Arabidopsis thaliana DIR13 Dirigent protein 13 [Q9T017]

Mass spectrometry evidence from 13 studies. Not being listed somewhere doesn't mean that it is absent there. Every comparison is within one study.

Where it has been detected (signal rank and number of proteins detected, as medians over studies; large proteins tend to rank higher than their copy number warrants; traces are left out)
* root [no. 1200 of 5700 (6 studies, 460 to 3900)]
* seedling [no. 2700 of 6100 (5 studies, 330 to 4600)]
* whole plant [no. 4000 of 7700 (2 studies, 2900 to 5100)]

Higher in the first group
* roots of Arabidopsis thaliana seedlings | G. diazotrophicus PAL5 volatiles (21 days) vs no volatiles | 2-fold (n=3)
* Arabidopsis thaliana Col-0 plants | nitrogen starvation vs control with nitrogen | 1.6-fold (n=4)